## TUBB3 – Tubulin beta-3 chain in Homo sapiens (entries 1 to 280 of 1122)

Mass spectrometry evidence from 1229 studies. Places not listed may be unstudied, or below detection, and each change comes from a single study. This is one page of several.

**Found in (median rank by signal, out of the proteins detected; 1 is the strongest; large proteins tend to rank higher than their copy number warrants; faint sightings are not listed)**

  iPSC-derived dopaminergic neurons | no. 3 of 8800 (1 study)
  brain organoids (Homo sapiens with Oropouche virus) | no. 8 of 5200 (1 study)
  pluripotent stem cell-derived neurons | no. 10 of 4100 (1 study)
  Merkel cell carcinoma xenograft tumor (Homo sapiens with Mus musculus) | no. 17 of 11000 (1 study)
  LGG275 astrocytoma cells | no. 13 of 5300 (1 study)
  NCI-H660 cells | no. 20 of 9500 (1 study)
  hippocampal graft (Homo sapiens with Mus musculus) | no. 18 of 7600 (1 study)
  skeletal muscle organoids | no. 7 of 920 (1 study)
  temporal lobe | no. 15 of 3800 (1 study)
  patient-derived tumoroids | no. 21 of 6600 (1 study)
  CHLA-266 cells | no. 14 of 2700 (1 study)
  midbrain organoids | no. 18 of 4400 (2 studies, 7 to 30)
  renal proximal tubular epithelial cells (Homo sapiens with BK polyomavirus) | no. 26 of 7500 (1 study)
  renal proximal tubular epithelial cells | no. 27 of 7500 (1 study)
  occipital cortex | no. 20 of 3800 (1 study)
  parietal cortex | no. 20 of 3700 (1 study)
  tumor pericytes | no. 25 of 5600 (1 study)
  colon cancer cells | no. 27 of 6100 (1 study)
  iPSC-derived midbrain progenitor cells | no. 30 of 6700 (1 study)
  BT-549 cells | no. 29 of 5900 (4 studies, 22 to 320)
  induced neurons | no. 29 of 5900 (5 studies, 4 to 260)
  urothelial cells | no. 34 of 7500 (1 study)
  A375R cells | no. 30 of 5600 (1 study)
  urothelial cells (Homo sapiens with BK polyomavirus) | no. 35 of 7500 (1 study)
  medulloblastoma tumor | no. 39 of 8300 (1 study)
  fibroblasts (Homo sapiens with Murine respirovirus) | no. 37 of 7300 (1 study)
  dentate gyrus | no. 31 of 4900 (1 study)
  subplate | no. 13 of 830 (1 study)
  HMy2.C1R cells | no. 40 of 7700 (1 study)
  iPSC-derived neural stem cells | no. 18 of 1500 (1 study)
  iPSC-derived neural stem cells (Homo sapiens with Zika virus) | no. 18 of 1500 (1 study)
  trigeminal ganglion | no. 23 of 2300 (1 study)
  medulla oblongata | no. 26 of 2900 (1 study)
  striatum | no. 14 of 840 (1 study)
  IMR-90 cells | no. 42 of 7500 (1 study)
  MAST109 cells | no. 48 of 8700 (1 study)
  sensorimotor cortex | no. 30 of 3200 (1 study)
  medulloblastoma | no. 46 of 7700 (2 studies, 34 to 59)
  HFFF-TERT fibroblasts | no. 44 of 6900 (2 studies, 41 to 47)
  amygdala | no. 22 of 1700 (1 study)
  cortical neurons | no. 25 of 2200 (1 study)
  HFFF-TERT fibroblasts (Homo sapiens with human cytomegalovirus) | no. 41 of 5800 (1 study)
  intrahepatic cholangiocarcinoma cell lines | no. 28 of 2700 (1 study)
  endometrium | no. 35 of 4000 (1 study)
  HFFF-TERT fibroblasts (Homo sapiens with Vaccinia virus) | no. 46 of 6900 (2 studies, 41 to 52)
  white matter | no. 26 of 2000 (6 studies, 5 to 150)
  middle temporal gyrus | no. 33 of 3200 (1 study)
  Mast97 cells | no. 55 of 8700 (1 study)
  fibroblasts (Homo sapiens with human cytomegalovirus) | no. 49 of 6600 (1 study)
  KCNR cells | no. 59 of 8700 (1 study)
  SiHa cells | no. 24 of 1400 (1 study)
  iPSC-derived neural stem cells (Homo sapiens with Dengue virus) | no. 25 of 1500 (1 study)
  HFFF-TERT fibroblasts (Homo sapiens with Human betaherpesvirus 5) | no. 56 of 7000 (2 studies, 48 to 63)
  BJ fibroblasts | no. 35 of 2500 (1 study)
  C-33 A cells | no. 26 of 1400 (1 study)
  head and neck squamous cell carcinoma tumor | no. 68 of 9200 (1 study)
  spinal cord | no. 21 of 820 (1 study)
  meibomian gland carcinoma cells | no. 45 of 3800 (1 study)
  iPSC-derived cortical neurons | no. 56 of 5500 (2 studies, 50 to 61)
  dorsal subventricular zone | no. 21 of 770 (1 study)
  cerebellar white matter | no. 23 of 890 (1 study)
  brain | no. 49 of 3800 (7 studies, 18 to 510)
  neurons | no. 62 of 5800 (1 study)
  epithelial cells | no. 48 of 2900 (1 study)
  double-positive cells | no. 69 of 5800 (1 study)
  paraganglioma | no. 56 of 3500 (1 study)
  frontal cortex | no. 60 of 3500 (6 studies, 19 to 130)
  ReN-derived astrocytes | no. 50 of 2300 (1 study)
  MCF7-TR cells | no. 59 of 3100 (1 study)
  bile duct | no. 72 of 4600 (1 study)
  Purkinje cells | no. 62 of 3400 (1 study)
  hippocampus | no. 70 of 4100 (4 studies, 49 to 95)
  lateral ganglionic eminence | no. 31 of 770 (1 study)
  entorhinal cortex | no. 78 of 4800 (1 study)
  HCC827 cells | no. 76 of 4500 (2 studies, 39 to 110)
  frontal lobe | no. 62 of 3000 (1 study)
  cerebral cortex | no. 79 of 4600 (6 studies, 18 to 400)
  SH-SY5Y cells | no. 100 of 7100 (16 studies, middle half 68 to 260)
  BE(2)-C cells | no. 88 of 5400 (2 studies, 64 to 110)
  brainstem organoids | no. 66 of 3000 (1 study)
  substantia nigra | no. 69 of 3200 (4 studies, 1 to 120)
  high-grade glioma | no. 72 of 3500 (2 studies, 62 to 83)
  SK-N-BE(2)-C cells | no. 86 of 4700 (1 study)
  differentiated SH-SY5Y cells | no. 48 of 1300 (1 study)
  temporal cortex | no. 92 of 4800 (2 studies, 3 to 180)
  cortical organoids | no. 92 of 4800 (5 studies, 32 to 410)
  CA1 region of hippocampus | no. 98 of 5300 (1 study)
  cerebral organoids | no. 110 of 5400 (9 studies, middle half 59 to 120)
  iPSC-derived neurons | no. 120 of 6600 (5 studies, 2 to 1000)
  medial ganglionic eminence | no. 42 of 760 (1 study)
  CHP-212 cells | no. 67 of 1900 (1 study)
  olfactory bulb | no. 90 of 3000 (2 studies, 30 to 150)
  brain capillary | no. 33 of 390 (1 study)
  stem cell-derived islets | no. 120 of 4700 (1 study)
  HaCaT cells (Homo sapiens with Human alphaherpesvirus 1) | no. 130 of 5800 (1 study)
  dorsolateral prefrontal cortex | no. 92 of 2800 (1 study)
  neural progenitor cells | no. 130 of 5700 (5 studies, 22 to 690)
  diffuse intrinsic pontine glioma cells | no. 90 of 2600 (1 study)
  H441 cells | no. 160 of 7600 (3 studies, 160 to 640)
  placenta | no. 92 of 2500 (1 study)
  lung fibroblasts on scaffold | no. 37 of 390 (1 study)
  perirhinal cortex | no. 140 of 4900 (1 study)
  brain parenchyma | no. 47 of 570 (1 study)
  peripheral nerve | no. 42 of 450 (1 study)
  H1975 cells | no. 110 of 3000 (1 study)
  cerebellum | no. 120 of 3700 (5 studies, 35 to 1100)
  patient-derived glioblastoma cells | no. 130 of 4100 (1 study)
  HUVEC-CS cells | no. 160 of 5900 (1 study)
  NBL-S cells | no. 130 of 3900 (1 study)
  LUHMES cells | no. 150 of 4700 (2 studies, 28 to 260)
  neural stem cell spheroids | no. 110 of 2600 (1 study)
  astrocytes | no. 140 of 4000 (3 studies, 110 to 1000)
  glioblastoma tumor | no. 120 of 3100 (1 study)
  SiHa cells (Homo sapiens with Human papillomavirus type 16) | no. 140 of 3900 (1 study)
  SK-N-BE(2) cells (Homo sapiens with Human alphaherpesvirus 3) | no. 170 of 5600 (1 study)
  appendix | no. 100 of 2000 (1 study)
  THP-1 macrophages (Homo sapiens with Vaccinia virus) | no. 190 of 7200 (1 study)
  SCaBER cells | no. 170 of 5400 (1 study)
  neural stem cells | no. 220 of 8400 (2 studies, 15 to 420)
  ovary | no. 120 of 2300 (1 study)
  iPSC-derived endothelial cells | no. 200 of 6700 (1 study)
  skin-derived mast cells | no. 160 of 4100 (1 study)
  stratum corneum | no. 150 of 3500 (1 study)
  glioma stem cells | no. 210 of 7000 (3 studies, 45 to 510)
  bronchial epithelial cells (Homo sapiens with Severe acute respiratory syndrome coronavirus 2) | no. 190 of 5400 (1 study)
  Tig120 fibroblasts | no. 150 of 3500 (1 study)
  myocardium | no. 200 of 6000 (1 study)
  brain microvascular endothelial cells | no. 180 of 4900 (5 studies, 98 to 430)
  SK-N-BE(2) cells | no. 220 of 6600 (2 studies, 160 to 280)
  SK-N-SH cells | no. 160 of 3300 (1 study)
  induced hepatocytes | no. 210 of 5900 (1 study)
  SK-N-SH cells (Homo sapiens with West Nile virus) | no. 160 of 3200 (1 study)
  brainstem | no. 180 of 4000 (1 study)
  MNT-1 cells | no. 210 of 5800 (2 studies, 14 to 410)
  retina | no. 180 of 4100 (2 studies, 12 to 350)
  tonsil | no. 140 of 2200 (1 study)
  bronchial epithelial cells (Homo sapiens with Severe acute respiratory syndrome-related coronavirus) | no. 220 of 5400 (1 study)
  thoracic aorta | no. 250 of 6800 (1 study)
  limbal epithelial stem cells | no. 190 of 4100 (1 study)
  teratoma | no. 180 of 3400 (1 study)
  prefrontal cortex | no. 120 of 1600 (3 studies, 62 to 170)
  SU-DIPGXIII cells | no. 160 of 2600 (1 study)
  SK-N-SH cells (Homo sapiens with Japanese encephalitis virus) | no. 170 of 3200 (1 study)
  SW1463 cells | no. 290 of 8600 (1 study)
  kidney tubular epithelial cells | no. 300 of 9200 (1 study)
  H4 cells | no. 220 of 5100 (1 study)
  VL-17A cells | no. 250 of 6100 (1 study)
  D283 Med cells | no. 310 of 9600 (1 study)
  TIG-3 cells | no. 260 of 6700 (1 study)
  DKFZ-BT40 cells | no. 240 of 5600 (1 study)
  C3A cells | no. 190 of 3400 (1 study)
  iPSC-derived skeletal muscle cells | no. 110 of 1200 (1 study)
  A549 cells (Homo sapiens with Influenza B virus) | no. 240 of 5300 (1 study)
  CD8+ CAR-T cells | no. 260 of 6400 (1 study)
  RPE1 cells | no. 180 of 3000 (6 studies, 68 to 230)
  articular chondrocytes | no. 210 of 4000 (2 studies, 77 to 340)
  dental pulp stem cells | no. 220 of 4400 (1 study)
  SK-MEL-239 cells | no. 230 of 4700 (1 study)
  DU145 cells | no. 270 of 6200 (2 studies, 29 to 500)
  iPSC-derived neural cells | no. 310 of 8300 (1 study)
  WaGa cells (Homo sapiens with Merkel cell polyomavirus) | no. 220 of 4200 (1 study)
  SEM cells | no. 310 of 8100 (1 study)
  PeTa cells | no. 210 of 3700 (1 study)
  bone marrow mesenchymal stem cells | no. 220 of 4000 (3 studies, 200 to 1900)
  thyroid | no. 160 of 1900 (3 studies, 140 to 1300)
  anus | no. 190 of 2600 (1 study)
  organotypic epidermis | no. 310 of 6700 (1 study)
  fibroblasts (Homo sapiens with Human betaherpesvirus 5) | no. 320 of 6900 (1 study)
  hESC-derived organoids | no. 320 of 7200 (1 study)
  low-grade serous ovarian carcinoma cell lines | no. 280 of 5500 (1 study)
  Hs 578T cells | no. 290 of 5600 (2 studies, 23 to 560)
  U-87 MG cells | no. 280 of 5200 (4 studies, 24 to 830)
  LS1034 cells | no. 360 of 7900 (1 study)
  seminal vesicle | no. 170 of 1800 (1 study)
  AGS cells | no. 290 of 5300 (3 studies, 230 to 860)
  cortical plate | no. 210 of 2600 (1 study)
  MelJuSo cells | no. 290 of 5000 (2 studies, 140 to 440)
  Ewing sarcoma cells | no. 350 of 7300 (1 study)
  A549-ACE2 cells (Homo sapiens with Severe acute respiratory syndrome-related coronavirus) | no. 310 of 5700 (1 study)
  MD55A3 cells | no. 360 of 7700 (1 study)
  HPNE cells | no. 220 of 2600 (2 studies, 24 to 410)
  NLF cells | no. 250 of 3600 (1 study)
  skeletal muscle myotubes | no. 250 of 3400 (2 studies, 110 to 380)
  KGN cells | no. 270 of 4100 (3 studies, 24 to 330)
  soleus muscle | no. 320 of 5800 (1 study)
  iPSC-derived myoblasts | no. 320 of 5700 (1 study)
  MDA-MB-415 cells | no. 280 of 4000 (1 study)
  adrenal medulla | no. 220 of 2400 (1 study)
  ACHN cells | no. 260 of 3400 (1 study)
  A549 cells (Homo sapiens with Severe acute respiratory syndrome coronavirus 2) | no. 290 of 4100 (4 studies, 18 to 340)
  cardiac fibroblasts | no. 250 of 3200 (2 studies, 180 to 330)
  adipose-derived stem cells | no. 250 of 3100 (1 study)
  1321N1 cells | no. 470 of 11000 (1 study)
  pancreatic cancer cells | no. 380 of 7000 (2 studies, 140 to 620)
  A375 cells | no. 340 of 5600 (16 studies, middle half 270 to 650)
  COR-L24 cells | no. 420 of 8500 (1 study)
  NT2-D1 cells | no. 320 of 4800 (1 study)
  BJ-5ta cells | no. 370 of 6400 (1 study)
  IMR-32 cells | no. 260 of 3200 (1 study)
  AC16 cells | no. 370 of 6500 (2 studies, 310 to 440)
  H1299 cells | no. 410 of 7300 (3 studies, 100 to 570)
  NCI-H1975 cells | no. 350 of 5500 (2 studies, 120 to 590)
  Ramos cells | no. 310 of 4300 (4 studies, 14 to 560)
  cerebral arteries | no. 99 of 430 (1 study)
  cytotrophoblast progenitor cells | no. 260 of 2900 (1 study)
  SK-N-SH cells (Homo sapiens with Severe acute respiratory syndrome coronavirus 2) | no. 330 of 4600 (1 study)
  breast tumor | no. 320 of 4400 (6 studies, 13 to 2400)
  A549 cells (Homo sapiens with Influenza A virus) | no. 410 of 7100 (4 studies, 190 to 840)
  menstrual blood-derived mesenchymal stem cells | no. 180 of 1300 (1 study)
  HT-1080 cells | no. 350 of 5000 (5 studies, 250 to 2000)
  myotubes | no. 250 of 2500 (3 studies, 100 to 1200)
  skin fibroblasts | no. 310 of 3900 (10 studies, middle half 240 to 500)
  myoblasts | no. 270 of 2700 (2 studies, 100 to 430)
  cerebellar cortex | no. 180 of 1100 (2 studies, 21 to 330)
  sural nerve | no. 160 of 920 (1 study)
  A549 cells | no. 420 of 6200 (30 studies, middle half 170 to 590)
  foreskin fibroblasts | no. 300 of 3000 (3 studies, 280 to 420)
  bone marrow mesenchymal progenitor cells | no. 320 of 3500 (1 study)
  pancreatic duct-like organoids | no. 400 of 5200 (2 studies, 360 to 440)
  RCC4 cells | no. 450 of 6300 (1 study)
  blood outgrowth endothelial cells | no. 520 of 8300 (1 study)
  HK-2 cells | no. 390 of 4600 (2 studies, 210 to 570)
  skin | no. 350 of 3600 (8 studies, middle half 140 to 970)
  motor cortex | no. 330 of 3000 (1 study)
  PANC-1 cells | no. 440 of 5300 (9 studies, middle half 260 to 860)
  GAMG cells | no. 520 of 7400 (1 study)
  RPTEC/TERT1 cells | no. 380 of 4000 (1 study)
  NCI-H1650 cells | no. 360 of 3300 (1 study)
  SK-HEP-1 cells | no. 370 of 3600 (1 study)
  low-grade serous ovarian cancer cells | no. 370 of 3400 (1 study)
  dermal fibroblasts | no. 460 of 5300 (10 studies, middle half 360 to 670)
  H9 embryonic stem cells | no. 430 of 4600 (1 study)
  cardiac endothelial cells | no. 590 of 8400 (1 study)
  adrenal gland | no. 510 of 6300 (3 studies, 100 to 2700)
  HFF-1 cells (Homo sapiens with Monkeypox virus) | no. 360 of 3000 (1 study)
  786-O cells | no. 280 of 1900 (2 studies, 230 to 340)
  NCI-H838 cells | no. 360 of 3100 (1 study)
  BT-474 cells | no. 500 of 5800 (4 studies, 86 to 1200)
  MIA PaCa-2 cells | no. 460 of 5000 (12 studies, middle half 320 to 650)
  hTERT-BJ-5ta fibroblasts | no. 320 of 2300 (1 study)
  WM-266-4 cells | no. 330 of 2500 (1 study)
  HFF-1 cells | no. 450 of 4700 (4 studies, 430 to 750)
  choroid plexus organoids | no. 530 of 6300 (1 study)
  MRC-5 cells | no. 400 of 3500 (3 studies, 120 to 1400)
  olfactory neuroepithelial cells | no. 360 of 2900 (1 study)
  JHOC-5 cells | no. 560 of 6900 (2 studies, 410 to 700)
  lung endothelial cells | no. 620 of 8500 (1 study)
  RD cells | no. 600 of 7700 (2 studies, 430 to 760)
  oral squamous cell carcinoma | no. 460 of 4600 (1 study)
  MKL-1 cells (Homo sapiens with Merkel cell polyomavirus) | no. 430 of 3900 (1 study)
  myospheres | no. 340 of 2500 (1 study)
  TT cells | no. 630 of 8100 (1 study)
  kidney endothelial cells | no. 640 of 8500 (1 study)
  luminal progenitor cells | no. 540 of 5800 (1 study)
  HPAF-II cells | no. 440 of 3800 (2 studies, 190 to 690)
  PSN1 cells | no. 680 of 8900 (1 study)
  neuroblastoma cells | no. 380 of 2700 (2 studies, 340 to 420)
  HepAD38 cells | no. 480 of 4400 (1 study)
  bone marrow stromal stem cells | no. 440 of 3700 (1 study)
  craniopharyngioma | no. 440 of 3600 (1 study)
  neural retina | no. 220 of 810 (1 study)
  ECRF24 cells | no. 440 of 3300 (1 study)
  ChiPS4 cells | no. 470 of 3900 (1 study)
  H1688 cells | no. 360 of 2200 (1 study)
  telencephalic organoids | no. 590 of 5900 (1 study)
  SNU-475 cells | no. 250 of 1000 (1 study)
  bone marrow stromal cells | no. 410 of 2800 (2 studies, 210 to 620)
  myoblasts (Homo sapiens with Zika virus) | no. 450 of 3300 (1 study)
  umbilical vein endothelial cells | no. 510 of 4100 (6 studies, 22 to 1300)
  naive pluripotent stem cells | no. 520 of 4300 (1 study)
  iPSC-derived cardiomyocyte differentiation culture | no. 520 of 4400 (1 study)
  LN-229 cells | no. 350 of 2000 (2 studies, 260 to 440)
  MO3.13 cells | no. 340 of 1800 (4 studies, 250 to 720)
  skin organoid epidermis | no. 680 of 7100 (1 study)
  endometrial stromal cells | no. 290 of 1300 (1 study)
  cultured adipocytes | no. 620 of 6000 (1 study)
  143B cells | no. 550 of 4500 (1 study)
  HMEC-1 cells | no. 470 of 3300 (1 study)
  bladder cancer cell lines | no. 580 of 4900 (1 study)
  fibroblasts | no. 630 of 5700 (6 studies, 37 to 3500)